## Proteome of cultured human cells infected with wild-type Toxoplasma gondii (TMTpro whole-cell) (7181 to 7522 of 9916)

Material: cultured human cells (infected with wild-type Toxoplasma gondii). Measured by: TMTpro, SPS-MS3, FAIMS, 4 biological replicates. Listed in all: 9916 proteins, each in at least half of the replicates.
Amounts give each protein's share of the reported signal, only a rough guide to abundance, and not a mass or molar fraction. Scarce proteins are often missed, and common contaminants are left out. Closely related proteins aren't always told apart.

ZDBF2, DBF4-type zinc finger-containing protein 2 from Homo sapiens; 7.8 ppm
TGGT1_268210, AGC kinase from Toxoplasma gondii; 7.8 ppm
MTMR4, Phosphatidylinositol-3,5-bisphosphate 3-phosphatase MTMR4 from Homo sapiens; 7.8 ppm
TGGT1_220190, t-SNARE coiled-coil homology domain-containing protein from Toxoplasma gondii; 7.8 ppm
TGGT1_259580, Uncharacterized protein from Toxoplasma gondii; 7.8 ppm
TGGT1_212150, COG4 transport protein middle alpha-helical bundle domain-containing protein from Toxoplasma gondii; 7.8 ppm
MTX3, Metaxin-3 from Homo sapiens; 7.8 ppm
PAGR1, PAXIP1-associated glutamate-rich protein 1 from Homo sapiens; 7.8 ppm
TGGT1_224970, Nucleolar protein,nop52 protein from Toxoplasma gondii; 7.7 ppm
TGGT1_264430, Uncharacterized protein from Toxoplasma gondii; 7.7 ppm
TGGT1_258625, peptidylprolyl isomerase from Toxoplasma gondii; 7.7 ppm
MAP4K4, Mitogen-activated protein kinase kinase kinase kinase 4 from Homo sapiens; 7.7 ppm
TGGT1_299060, Sodium/hydrogen exchanger NHE2 from Toxoplasma gondii; 7.7 ppm
TGGT1_278365, Toxoplasma gondii family A protein from Toxoplasma gondii; 7.7 ppm
TGGT1_205730, Uncharacterized protein from Toxoplasma gondii; 7.7 ppm
MED20, Mediator of RNA polymerase II transcription subunit 20 from Homo sapiens; 7.7 ppm
GMEB1, Glucocorticoid modulatory element-binding protein 1 from Homo sapiens; 7.7 ppm
SLC22A4, Solute carrier family 22 member 4 from Homo sapiens; 7.7 ppm
PGGT1B, Geranylgeranyl transferase type-1 subunit beta from Homo sapiens; 7.7 ppm
CDC123, Translation initiation factor eIF2 assembly protein from Homo sapiens; 7.7 ppm
TGGT1_203120, Uncharacterized protein from Toxoplasma gondii; 7.7 ppm
TGGT1_304970, Cyclin-dependent kinase 2 homolog from Toxoplasma gondii; 7.7 ppm
TGGT1_297170, Putative 50S ribosomal protein L17 from Toxoplasma gondii; 7.7 ppm
GLIPR1, Glioma pathogenesis-related protein 1 from Homo sapiens; 7.7 ppm
TP53BP2, Apoptosis-stimulating of p53 protein 2 from Homo sapiens; 7.7 ppm
FIGNL1, Fidgetin-like protein 1 from Homo sapiens; 7.7 ppm
PEA15, Astrocytic phosphoprotein PEA-15 from Homo sapiens; 7.7 ppm
PPP4R2, Serine/threonine-protein phosphatase 4 regulatory subunit 2 from Homo sapiens; 7.7 ppm
TGGT1_289110, Uncharacterized protein from Toxoplasma gondii; 7.7 ppm
SEZ6L2, Seizure 6-like protein 2 from Homo sapiens; 7.7 ppm
CIB1, Calcium and integrin-binding protein 1 from Homo sapiens; 7.7 ppm
ARHGAP12, Rho GTPase-activating protein 12 from Homo sapiens; 7.6 ppm
TGGT1_297840, DNA primase, large subunit from Toxoplasma gondii; 7.6 ppm
CAMLG, Guided entry of tail-anchored proteins factor CAMLG from Homo sapiens; 7.6 ppm
TGGT1_318560, Protein-serine/threonine kinase from Toxoplasma gondii; 7.6 ppm
ACOT8, Acyl-coenzyme A thioesterase 8 from Homo sapiens; 7.6 ppm
TGGT1_255895, Bax inhibitor 1, related protein from Toxoplasma gondii; 7.6 ppm
TGGT1_205290, Serine/threonine specific protein phosphatase from Toxoplasma gondii; 7.6 ppm
TGGT1_205670, SF-assemblin/beta giardin protein from Toxoplasma gondii; 7.6 ppm
NME7, Nucleoside diphosphate kinase homolog 7 from Homo sapiens; 7.6 ppm
PPM1D, Protein phosphatase 1D from Homo sapiens; 7.6 ppm
LPCAT4, Lysophospholipid acyltransferase LPCAT4 from Homo sapiens; 7.6 ppm
TGGT1_266310, Alpha-1,3-mannosyl-glycoprotein 2-beta-N-acetylglucosaminyltransferase from Toxoplasma gondii; 7.6 ppm
TGGT1_210781, Ubiquitin carboxyl-terminal hydrolase from Toxoplasma gondii; 7.6 ppm
TGGT1_248790, Uncharacterized protein from Toxoplasma gondii; 7.6 ppm
NAGK, N-acetyl-D-glucosamine kinase from Homo sapiens; 7.6 ppm
TGGT1_281380, Uncharacterized protein from Toxoplasma gondii; 7.6 ppm
MED21, Mediator of RNA polymerase II transcription subunit 21 from Homo sapiens; 7.6 ppm
TGGT1_262060, Transmembrane protein from Toxoplasma gondii; 7.6 ppm
GET3, ATPase GET3 from Homo sapiens; 7.6 ppm
RGS10, Regulator of G-protein signaling 10 from Homo sapiens; 7.6 ppm
CAPNS1, Calpain small subunit 1 from Homo sapiens; 7.6 ppm
ABCC5, ATP-binding cassette sub-family C member 5 from Homo sapiens; 7.6 ppm
CDC23, Cell division cycle protein 23 homolog from Homo sapiens; 7.6 ppm
DCUN1D5, DCN1-like protein 5 from Homo sapiens; 7.5 ppm
TGGT1_231150, Metallo-beta-lactamase domain-containing protein from Toxoplasma gondii; 7.5 ppm
VIPAS39, Spermatogenesis-defective protein 39 homolog from Homo sapiens; 7.5 ppm
TGGT1_285750, 6,7-dihydropteridine reductase from Toxoplasma gondii; 7.5 ppm
TGGT1_356300, DNA-directed RNA polymerase from Toxoplasma gondii; 7.5 ppm
ACTR5, Actin-related protein 5 from Homo sapiens; 7.5 ppm
NCK2, Cytoplasmic protein NCK2 from Homo sapiens; 7.5 ppm
SPICE1, Spindle and centriole-associated protein 1 from Homo sapiens; 7.5 ppm
TGGT1_281545, tRNA (adenine(58)-N(1))-methyltransferase non-catalytic subunit TRM6 from Toxoplasma gondii; 7.5 ppm
ARHGAP39, Rho GTPase-activating protein 39 from Homo sapiens; 7.5 ppm
TNFAIP2, Tumor necrosis factor alpha-induced protein 2 from Homo sapiens; 7.5 ppm
DBF4, Protein DBF4 homolog A from Homo sapiens; 7.5 ppm
RPUSD2, Pseudouridylate synthase RPUSD2 from Homo sapiens; 7.5 ppm
VCPIP1, Deubiquitinating protein VCPIP1 from Homo sapiens; 7.5 ppm
TGGT1_255940, DPH-type MB domain-containing protein from Toxoplasma gondii; 7.5 ppm
STAG2, Cohesin subunit SA-2 from Homo sapiens; 7.5 ppm
TJAP1, Tight junction-associated protein 1 from Homo sapiens; 7.5 ppm
PPP2R2A, Serine/threonine-protein phosphatase 2A 55 kDa regulatory subunit B alpha isoform from Homo sapiens; 7.5 ppm
DMXL2/DMXL1, DmX-like protein 2 from Homo sapiens; 7.5 ppm
ENGASE, Cytosolic endo-beta-N-acetylglucosaminidase from Homo sapiens; 7.5 ppm
RPAP2, Putative RNA polymerase II subunit B1 CTD phosphatase RPAP2 from Homo sapiens; 7.5 ppm
TGGT1_239890, SCP family extracellular subfamily protein from Toxoplasma gondii; 7.5 ppm
TGGT1_247040, Uncharacterized protein from Toxoplasma gondii; 7.5 ppm
NDE1, Nuclear distribution protein nudE homolog 1 from Homo sapiens; 7.5 ppm
FTO, Alpha-ketoglutarate-dependent dioxygenase FTO from Homo sapiens; 7.5 ppm
TGGT1_257760, Transmembrane protein from Toxoplasma gondii; 7.5 ppm
RTCA, RNA 3'-terminal phosphate cyclase from Homo sapiens; 7.5 ppm
RNGTT, mRNA-capping enzyme from Homo sapiens; 7.4 ppm
TGGT1_215380, Uncharacterized protein from Toxoplasma gondii; 7.4 ppm
UGO, Unique GC organizer UGO from Toxoplasma gondii; 7.4 ppm
TGGT1_258720, Putative Ubiquitin family protein from Toxoplasma gondii; 7.4 ppm
PDP1, [Pyruvate dehydrogenase [acetyl-transferring]]-phosphatase 1, mitochondrial from Homo sapiens; 7.4 ppm
TGGT1_273140, Threonylcarbamoyladenosine tRNA methylthiotransferase from Toxoplasma gondii; 7.4 ppm
TGGT1_269460, Serine/threonine-protein phosphatase from Toxoplasma gondii; 7.4 ppm
FAM91A1, Protein FAM91A1 from Homo sapiens; 7.4 ppm
LSM3, U6 snRNA-associated Sm-like protein LSm3 from Homo sapiens; 7.4 ppm
TNRC18, Trinucleotide repeat-containing gene 18 protein from Homo sapiens; 7.4 ppm
TGGT1_299030, RNA recognition motif 2 protein from Toxoplasma gondii; 7.4 ppm
TRAPPC3, Trafficking protein particle complex subunit 3 from Homo sapiens; 7.4 ppm
SZRD1, SUZ RNA-binding domain-containing from Homo sapiens; 7.4 ppm
TGGT1_255700, Uncharacterized protein from Toxoplasma gondii; 7.4 ppm
MLH1, DNA mismatch repair protein Mlh1 from Homo sapiens; 7.4 ppm
TGGT1_263570, Trichohyalin from Toxoplasma gondii; 7.4 ppm
TTC14, Tetratricopeptide repeat protein 14 from Homo sapiens; 7.4 ppm
TGGT1_239800, Uncharacterized protein from Toxoplasma gondii; 7.4 ppm
TGGT1_306300, Uncharacterized protein from Toxoplasma gondii; 7.4 ppm
TGGT1_253350, Uncharacterized protein from Toxoplasma gondii; 7.4 ppm
TGGT1_220930, Choline transporter-like protein from Toxoplasma gondii; 7.4 ppm
TGGT1_233245, TTI1 C-terminal TPR domain-containing protein from Toxoplasma gondii; 7.4 ppm
TGGT1_214560, Chromatin assembly factor 1 subunit A from Toxoplasma gondii; 7.3 ppm
NDUFA11, NADH dehydrogenase [ubiquinone] 1 alpha subcomplex subunit 11 from Homo sapiens; 7.3 ppm
TGGT1_278890, Protein CASP from Toxoplasma gondii; 7.3 ppm
RECQL4, ATP-dependent DNA helicase Q4 from Homo sapiens; 7.3 ppm
PET117, Protein PET117 homolog, mitochondrial from Homo sapiens; 7.3 ppm
OSBPL11, Oxysterol-binding protein-related protein 11 from Homo sapiens; 7.3 ppm
TMEM263, Transmembrane protein 263 from Homo sapiens; 7.3 ppm
PFKFB2, 6-phosphofructo-2-kinase/fructose-2,6-bisphosphatase 2 from Homo sapiens; 7.3 ppm
ATXN1L, Ataxin-1-like from Homo sapiens; 7.3 ppm
TGGT1_208590, V-type proton ATPase subunit H from Toxoplasma gondii; 7.3 ppm
SSX2IP, Afadin- and alpha-actinin-binding protein from Homo sapiens; 7.3 ppm
LLGL1, Lethal(2) giant larvae protein homolog 1 from Homo sapiens; 7.3 ppm
CEP170B, Centrosomal protein of 170 kDa protein B from Homo sapiens; 7.3 ppm
ZNFX1, NFX1-type zinc finger-containing protein 1 from Homo sapiens; 7.3 ppm
RARS2, Probable arginine--tRNA ligase, mitochondrial from Homo sapiens; 7.3 ppm
TRIP4, Activating signal cointegrator 1 from Homo sapiens; 7.3 ppm
ADK, Adenosine kinase from Homo sapiens; 7.3 ppm
ZNHIT3, Zinc finger HIT domain-containing protein 3 from Homo sapiens; 7.3 ppm
GPAT3, Glycerol-3-phosphate acyltransferase 3 from Homo sapiens; 7.3 ppm
ANKZF1, tRNA endonuclease ANKZF1 from Homo sapiens; 7.3 ppm
MFSD6, Major facilitator superfamily domain-containing protein 6 from Homo sapiens; 7.3 ppm
TGGT1_259168, AAA+ ATPase domain-containing protein from Toxoplasma gondii; 7.3 ppm
SIAE, Sialate O-acetylesterase from Homo sapiens; 7.3 ppm
TGGT1_278470, START-2 domain protein from Toxoplasma gondii; 7.3 ppm
CCDC88C, Protein Daple from Homo sapiens; 7.3 ppm
OSTM1, Osteopetrosis-associated transmembrane protein 1 from Homo sapiens; 7.3 ppm
CHTF8, Chromosome transmission fidelity protein 8 homolog from Homo sapiens; 7.3 ppm
TGGT1_289630, Microneme protein MIC16 from Toxoplasma gondii; 7.2 ppm
TGGT1_277050, SPRY domain-containing protein from Toxoplasma gondii; 7.2 ppm
COPS7B, COP9 signalosome complex subunit 7b from Homo sapiens; 7.2 ppm
TGGT1_234990, Uncharacterized protein from Toxoplasma gondii; 7.2 ppm
PLXND1, Plexin-D1 from Homo sapiens; 7.2 ppm
TMEM185B/TMEM185A, Transmembrane protein 185B from Homo sapiens; 7.2 ppm
POLR3F, DNA-directed RNA polymerase III subunit RPC6 from Homo sapiens; 7.2 ppm
CHML, Rab proteins geranylgeranyltransferase component A 2 from Homo sapiens; 7.2 ppm
TGGT1_243310, Uncharacterized protein from Toxoplasma gondii; 7.2 ppm
ZHX1, Zinc fingers and homeoboxes protein 1 from Homo sapiens; 7.2 ppm
PLXNA1, Plexin-A1 from Homo sapiens; 7.2 ppm
TGGT1_205750, Histone deacetylase complex subunit Sin3 from Toxoplasma gondii; 7.2 ppm
PM20D2, Xaa-Arg dipeptidase from Homo sapiens; 7.2 ppm
TGGT1_219682, Protein-serine/threonine kinase from Toxoplasma gondii; 7.2 ppm
TGGT1_281510, Ribonuclease from Toxoplasma gondii; 7.2 ppm
TGGT1_320005, Uncharacterized protein from Toxoplasma gondii; 7.2 ppm
TGGT1_233300, RhoGAP domain-containing protein from Toxoplasma gondii; 7.2 ppm
CCDC9, Coiled-coil domain-containing protein 9 from Homo sapiens; 7.2 ppm
PEX3, Peroxisomal biogenesis factor 3 from Homo sapiens; 7.2 ppm
TGGT1_246690, 1,4-alpha-glucan branching enzyme from Toxoplasma gondii; 7.2 ppm
EDEM3, ER degradation-enhancing alpha-mannosidase-like protein 3 from Homo sapiens; 7.2 ppm
ARID4A, AT-rich interactive domain-containing protein 4A from Homo sapiens; 7.2 ppm
BHLHE40/BHLHE41, Class E basic helix-loop-helix protein 40 from Homo sapiens; 7.1 ppm
RMC1, Regulator of MON1-CCZ1 complex from Homo sapiens; 7.1 ppm
LTBR, Tumor necrosis factor receptor superfamily member 3 from Homo sapiens; 7.1 ppm
ZNF16, Zinc finger protein 16 from Homo sapiens; 7.1 ppm
TGGT1_213920, Uncharacterized protein from Toxoplasma gondii; 7.1 ppm
PDP2, [Pyruvate dehydrogenase [acetyl-transferring]]-phosphatase 2, mitochondrial from Homo sapiens; 7.1 ppm
TGGT1_218560, Acetyl-coA carboxylase ACC2 from Toxoplasma gondii; 7.1 ppm
TGGT1_254420, Phospholipase, patatin family protein from Toxoplasma gondii; 7.1 ppm
TGGT1_318170, Iron-sulfur cluster assembly accessory protein from Toxoplasma gondii; 7.1 ppm
TGGT1_217700, AP2 domain transcription factor AP2XII-2 from Toxoplasma gondii; 7.1 ppm
CCNA2, Cyclin-A2 from Homo sapiens; 7.1 ppm
CEP57, Centrosomal protein of 57 kDa from Homo sapiens; 7.1 ppm
THAP12, 52 kDa repressor of the inhibitor of the protein kinase from Homo sapiens; 7.1 ppm
DIP2B, Disco-interacting protein 2 homolog B from Homo sapiens; 7.1 ppm
HSPA14, Heat shock 70 kDa protein 14 from Homo sapiens; 7.1 ppm
RAB23, Ras-related protein Rab-23 from Homo sapiens; 7.1 ppm
IGF1R, Insulin-like growth factor 1 receptor from Homo sapiens; 7.1 ppm
COG2, Conserved oligomeric Golgi complex subunit 2 from Homo sapiens; 7.1 ppm
TGGT1_247930, SNARE domain-containing protein from Toxoplasma gondii; 7.1 ppm
TGGT1_221630, Ppg3 from Toxoplasma gondii; 7.1 ppm
ABL2, Tyrosine-protein kinase ABL2 from Homo sapiens; 7.1 ppm
TGGT1_266930, General transcription factor IIH polypeptide 3 GTF2H3 from Toxoplasma gondii; 7.1 ppm
TGGT1_227140, RlmI-like PUA domain-containing protein from Toxoplasma gondii; 7.1 ppm
ICE2, Little elongation complex subunit 2 from Homo sapiens; 7.1 ppm
LRRC40, Leucine-rich repeat-containing protein 40 from Homo sapiens; 7.1 ppm
KRIT1, Krev interaction trapped protein 1 from Homo sapiens; 7 ppm
TANC2, Protein TANC2 from Homo sapiens; 7 ppm
EPB41L3, Band 4.1-like protein 3 from Homo sapiens; 7 ppm
TGGT1_224270, Vps41 beta-propeller domain-containing protein from Toxoplasma gondii; 7 ppm
TGGT1_252480, Uncharacterized protein from Toxoplasma gondii; 7 ppm
ARL6IP6, ADP-ribosylation factor-like protein 6-interacting protein 6 from Homo sapiens; 7 ppm
TGGT1_254010, Serine carboxypeptidase s28 protein from Toxoplasma gondii; 7 ppm
MGST2, Microsomal glutathione S-transferase 2 from Homo sapiens; 7 ppm
TGGT1_305270, Transmembrane protein from Toxoplasma gondii; 7 ppm
TGGT1_306290, DNA-directed RNA polymerase subunit from Toxoplasma gondii; 7 ppm
VPS52, Vacuolar protein sorting-associated protein 52 homolog from Homo sapiens; 7 ppm
ZNF324, Zinc finger protein 324A from Homo sapiens; 7 ppm
TGGT1_248510, Chorein N-terminal domain-containing protein from Toxoplasma gondii; 7 ppm
TGGT1_283890, Histone lysine demethylase JMJD6b from Toxoplasma gondii; 7 ppm
DNAJC16, DnaJ homolog subfamily C member 16 from Homo sapiens; 7 ppm
WASHC5, WASH complex subunit 5 from Homo sapiens; 7 ppm
RGS19, Regulator of G-protein signaling 19 from Homo sapiens; 7 ppm
TGGT1_207800, Uncharacterized protein from Toxoplasma gondii; 7 ppm
TGGT1_305140, Phospholipase, patatin family protein from Toxoplasma gondii; 7 ppm
THUMPD1, THUMP domain-containing protein 1 from Homo sapiens; 7 ppm
POLE2, DNA polymerase epsilon subunit 2 from Homo sapiens; 7 ppm
STK38L, Serine/threonine-protein kinase 38-like from Homo sapiens; 7 ppm
PHF12, PHD finger protein 12 from Homo sapiens; 7 ppm
TSEN34, tRNA-splicing endonuclease subunit Sen34 from Homo sapiens; 7 ppm
TGGT1_245730, Phosphatidylinositol-4-phosphate 5-Kinase from Toxoplasma gondii; 6.9 ppm
TGGT1_220920, Uncharacterized protein from Toxoplasma gondii; 6.9 ppm
TGGT1_233720, DNA-directed RNA polymerases I, II, and III subunit RPABC3 from Toxoplasma gondii; 6.9 ppm
TGGT1_267700, Uncharacterized protein from Toxoplasma gondii; 6.9 ppm
TGGT1_262990, Uncharacterized protein from Toxoplasma gondii; 6.9 ppm
TAF5L, TAF5-like RNA polymerase II p300/CBP-associated factor-associated factor 65 kDa subunit 5L from Homo sapiens; 6.9 ppm
PIP4K2A, Phosphatidylinositol 5-phosphate 4-kinase type-2 alpha from Homo sapiens; 6.9 ppm
RTN3, Reticulon-3 from Homo sapiens; 6.9 ppm
TGGT1_236250, Regulator of chromosome condensation (RCC1) repeat-containing protein from Toxoplasma gondii; 6.9 ppm
ITPKA, Inositol-trisphosphate 3-kinase A from Homo sapiens; 6.9 ppm
MT-ATP8, ATP synthase F(0) complex subunit 8 from Homo sapiens; 6.9 ppm
POGLUT3, Protein O-glucosyltransferase 3 from Homo sapiens; 6.9 ppm
TGGT1_321360, Clustered-asparagine-rich protein from Toxoplasma gondii; 6.9 ppm
TGGT1_278060, Mre11 DNA-binding domain-containing protein from Toxoplasma gondii; 6.9 ppm
TGGT1_310740, Transmembrane protein from Toxoplasma gondii; 6.9 ppm
PCYT2, Ethanolamine-phosphate cytidylyltransferase from Homo sapiens; 6.9 ppm
TGGT1_242435, Uncharacterized protein from Toxoplasma gondii; 6.9 ppm
COL4A3, Collagen alpha-3(IV) chain from Homo sapiens; 6.9 ppm
CEP78, Centrosomal protein of 78 kDa from Homo sapiens; 6.9 ppm
GAS1, Growth arrest-specific protein 1 from Homo sapiens; 6.9 ppm
TGGT1_278960, Transmembrane protein from Toxoplasma gondii; 6.9 ppm
C2CD5, C2 domain-containing protein 5 from Homo sapiens; 6.9 ppm
PIN1, Peptidyl-prolyl cis-trans isomerase NIMA-interacting 1 from Homo sapiens; 6.9 ppm
TMEM9, Proton-transporting V-type ATPase complex assembly regulator TMEM9 from Homo sapiens; 6.9 ppm
TGGT1_289510, H/ACA ribonucleoprotein complex non-core subunit NAF1 from Toxoplasma gondii; 6.9 ppm
TGGT1_221390, Uncharacterized protein from Toxoplasma gondii; 6.9 ppm
TGGT1_262950, Uncharacterized protein from Toxoplasma gondii; 6.9 ppm
SNX18, Sorting nexin-18 from Homo sapiens; 6.9 ppm
MED27, Mediator of RNA polymerase II transcription subunit 27 from Homo sapiens; 6.9 ppm
HDAC1, Histone deacetylase 1 from Homo sapiens; 6.9 ppm
FAM234A, Protein FAM234A from Homo sapiens; 6.8 ppm
TNIP2, TNFAIP3-interacting protein 2 from Homo sapiens; 6.8 ppm
IKBKG, NF-kappa-B essential modulator from Homo sapiens; 6.8 ppm
TGGT1_266400, Nucleolar protein 9 from Toxoplasma gondii; 6.8 ppm
CD46, Membrane cofactor protein from Homo sapiens; 6.8 ppm
TGGT1_281400, Phosphofructokinase domain-containing protein from Toxoplasma gondii; 6.8 ppm
TGGT1_241880, Phosphodiesterase from Toxoplasma gondii; 6.8 ppm
TSSC4, U5 small nuclear ribonucleoprotein TSSC4 from Homo sapiens; 6.8 ppm
TGGT1_264460, DNA-directed RNA polymerase III RPC5 from Toxoplasma gondii; 6.8 ppm
AGO3, Protein argonaute-3 from Homo sapiens; 6.8 ppm
TGGT1_309070, Uncharacterized protein from Toxoplasma gondii; 6.8 ppm
MTMR6, Phosphatidylinositol-3,5-bisphosphate 3-phosphatase MTMR6 from Homo sapiens; 6.8 ppm
HYPK, Huntingtin-interacting protein K from Homo sapiens; 6.8 ppm
SEC11C, Signal peptidase complex catalytic subunit SEC11C from Homo sapiens; 6.8 ppm
PSMD10, 26S proteasome non-ATPase regulatory subunit 10 from Homo sapiens; 6.8 ppm
MGAT2, Alpha-1,6-mannosyl-glycoprotein 2-beta-N-acetylglucosaminyltransferase from Homo sapiens; 6.8 ppm
TGGT1_310802, CRAL/TRIO domain-containing protein from Toxoplasma gondii; 6.8 ppm
FKBP7, Peptidyl-prolyl cis-trans isomerase FKBP7 from Homo sapiens; 6.8 ppm
SRGAP2/SRGAP2C, SLIT-ROBO Rho GTPase-activating protein 2 from Homo sapiens; 6.8 ppm
PRKCD, Protein kinase C delta type from Homo sapiens; 6.8 ppm
TGGT1_275460, Transmembrane protein from Toxoplasma gondii; 6.8 ppm
TGGT1_257180, RecF/RecN/SMC N terminal domain-containing protein from Toxoplasma gondii; 6.7 ppm
POGLUT1, Protein O-glucosyltransferase 1 from Homo sapiens; 6.7 ppm
TGGT1_268790, Uncharacterized protein from Toxoplasma gondii; 6.7 ppm
TGGT1_290630, AP2 domain transcription factor AP2IX-7 from Toxoplasma gondii; 6.7 ppm
TGGT1_254810, RNA-editing substrate-binding complex 6 protein domain-containing protein from Toxoplasma gondii; 6.7 ppm
PYGO2, Pygopus homolog 2 from Homo sapiens; 6.7 ppm
TGGT1_313665, Uncharacterized protein from Toxoplasma gondii; 6.7 ppm
UBE4A, Ubiquitin conjugation factor E4 A from Homo sapiens; 6.7 ppm
TGGT1_242030, Conserved oligomeric Golgi complex subunit 7 from Toxoplasma gondii; 6.7 ppm
SCYL2, SCY1-like protein 2 from Homo sapiens; 6.7 ppm
SMIM20, Small integral membrane protein 20 from Homo sapiens; 6.7 ppm
MBLAC2, Acyl-coenzyme A thioesterase MBLAC2 from Homo sapiens; 6.7 ppm
TGGT1_237240, Pre-rRNA-processing protein TSR2 from Toxoplasma gondii; 6.7 ppm
TMCC1, Transmembrane and coiled-coil domains protein 1 from Homo sapiens; 6.7 ppm
TNFRSF10D, Tumor necrosis factor receptor superfamily member 10D from Homo sapiens; 6.7 ppm
TGGT1_268290, ATP-dependent RNA helicase from Toxoplasma gondii; 6.7 ppm
POP4, Ribonuclease P protein subunit p29 from Homo sapiens; 6.7 ppm
ATP6AP2, Renin receptor from Homo sapiens; 6.7 ppm
KIAA2013, Uncharacterized protein KIAA2013 from Homo sapiens; 6.7 ppm
DHPS, Deoxyhypusine synthase from Homo sapiens; 6.7 ppm
CNOT9, CCR4-NOT transcription complex subunit 9 from Homo sapiens; 6.7 ppm
TGGT1_273120, SAG-related sequence SRS30C from Toxoplasma gondii; 6.7 ppm
TGGT1_226700, Putative nuclease from Toxoplasma gondii; 6.7 ppm
IVNS1ABP, Influenza virus NS1A-binding protein from Homo sapiens; 6.7 ppm
SCAMP4, Secretory carrier-associated membrane protein 4 from Homo sapiens; 6.7 ppm
SNIP1, Smad nuclear-interacting protein 1 from Homo sapiens; 6.7 ppm
EGR1, Early growth response protein 1 from Homo sapiens; 6.7 ppm
EVPL, Envoplakin from Homo sapiens; 6.7 ppm
ABHD12, Lysophosphatidylserine lipase ABHD12 from Homo sapiens; 6.7 ppm
TGGT1_258790, Zinc finger, C3HC4 type (RING finger) domain-containing protein from Toxoplasma gondii; 6.7 ppm
TGGT1_266320, Glycosyltransferase family protein from Toxoplasma gondii; 6.7 ppm
PSPH, Phosphoserine phosphatase from Homo sapiens; 6.7 ppm
MIOS, GATOR2 complex protein MIOS from Homo sapiens; 6.7 ppm
ANAPC5, Anaphase-promoting complex subunit 5 from Homo sapiens; 6.7 ppm
TGGT1_239830, TBC domain-containing protein from Toxoplasma gondii; 6.7 ppm
TGGT1_223080, Uncharacterized protein from Toxoplasma gondii; 6.6 ppm
TGGT1_225960, STE kinase from Toxoplasma gondii; 6.6 ppm
TGGT1_254280, DNA-directed RNA polymerase III subunit RPC9 from Toxoplasma gondii; 6.6 ppm
SLC38A10, Solute carrier family 38 member 10 from Homo sapiens; 6.6 ppm
DERPC, Decreased expression in renal and prostate cancer protein from Homo sapiens; 6.6 ppm
TMEM205, Transmembrane protein 205 from Homo sapiens; 6.6 ppm
TBCD, Tubulin-specific chaperone D from Homo sapiens; 6.6 ppm
TGGT1_278260, Polynucleotide adenylyltransferase from Toxoplasma gondii; 6.6 ppm
PIK3R2, Phosphatidylinositol 3-kinase regulatory subunit beta from Homo sapiens; 6.6 ppm
TRIM23, E3 ubiquitin-protein ligase TRIM23 from Homo sapiens; 6.6 ppm
CEP290, Centrosomal protein of 290 kDa from Homo sapiens; 6.6 ppm
NAA35, N-alpha-acetyltransferase 35, NatC auxiliary subunit from Homo sapiens; 6.6 ppm
EXOC8, Exocyst complex component 8 from Homo sapiens; 6.6 ppm
QNG1, Queuosine 5'-phosphate N-glycosylase/hydrolase from Homo sapiens; 6.6 ppm
TGGT1_257040, TB2/DP1, HVA22 family protein from Toxoplasma gondii; 6.6 ppm
LDB1, LIM domain-binding protein 1 from Homo sapiens; 6.6 ppm
DRAP1, Dr1-associated corepressor from Homo sapiens; 6.6 ppm
JARID2, Protein Jumonji from Homo sapiens; 6.6 ppm
TGGT1_261230, Ankyrin repeat-containing protein from Toxoplasma gondii; 6.6 ppm
TRIP13, Pachytene checkpoint protein 2 homolog from Homo sapiens; 6.6 ppm
TGGT1_304490, Transmembrane protein from Toxoplasma gondii; 6.6 ppm
TGGT1_248840, Transporter, major facilitator family protein from Toxoplasma gondii; 6.6 ppm
ABCA2, ATP-binding cassette sub-family A member 2 from Homo sapiens; 6.6 ppm
TGGT1_288710, Transmembrane protein from Toxoplasma gondii; 6.6 ppm
NFKBIE, NF-kappa-B inhibitor epsilon from Homo sapiens; 6.6 ppm
TLN2, Talin-2 from Homo sapiens; 6.6 ppm
TKFC, Triokinase/FMN cyclase from Homo sapiens; 6.6 ppm
TGGT1_225230, Uncharacterized protein from Toxoplasma gondii; 6.6 ppm
CCS, Copper chaperone for superoxide dismutase from Homo sapiens; 6.5 ppm
RABEP2, Rab GTPase-binding effector protein 2 from Homo sapiens; 6.5 ppm
TGGT1_254730, POPLD (NUC188) domain-containing protein from Toxoplasma gondii; 6.5 ppm
HRAS, GTPase HRas from Homo sapiens; 6.5 ppm
PPM1B, Protein phosphatase 1B from Homo sapiens; 6.5 ppm
ARL14EP, ARL14 effector protein from Homo sapiens; 6.5 ppm
TGGT1_312220, Putative mitochondrial inner membrane translocase subunit TIM17 from Toxoplasma gondii; 6.5 ppm
TGGT1_221460, Phosphoglycerate mutase family protein from Toxoplasma gondii; 6.5 ppm
TGGT1_258990, Bromodomain-containing protein from Toxoplasma gondii; 6.5 ppm
MARCHF5, E3 ubiquitin-protein ligase MARCHF5 from Homo sapiens; 6.5 ppm
PTRHD1, Putative peptidyl-tRNA hydrolase PTRHD1 from Homo sapiens; 6.5 ppm
EDC3, Enhancer of mRNA-decapping protein 3 from Homo sapiens; 6.5 ppm
CAMSAP2, Calmodulin-regulated spectrin-associated protein 2 from Homo sapiens; 6.5 ppm
TGGT1_249702, Putative MC family transporter from Toxoplasma gondii; 6.5 ppm
MAN2B2, Epididymis-specific alpha-mannosidase from Homo sapiens; 6.4 ppm
TGGT1_314875, RIC1 protein from Toxoplasma gondii; 6.4 ppm
FAM83H, Protein FAM83H from Homo sapiens; 6.4 ppm
TGGT1_315590, Macro domain-containing protein from Toxoplasma gondii; 6.4 ppm
ROR2, Tyrosine-protein kinase transmembrane receptor ROR2 from Homo sapiens; 6.4 ppm
TGGT1_226060, Transmembrane amino acid transporter protein from Toxoplasma gondii; 6.4 ppm
SCD, Stearoyl-CoA desaturase from Homo sapiens; 6.4 ppm
TGGT1_219738, Uncharacterized protein from Toxoplasma gondii; 6.4 ppm
TGGT1_228250, Elongation factor Tu GTP binding domain-containing protein from Toxoplasma gondii; 6.4 ppm
TGGT1_272390, Transmembrane protein from Toxoplasma gondii; 6.4 ppm
SEC24D, Protein transport protein Sec24D from Homo sapiens; 6.4 ppm
PKN1, Serine/threonine-protein kinase N1 from Homo sapiens; 6.4 ppm
CHMP7, Charged multivesicular body protein 7 from Homo sapiens; 6.4 ppm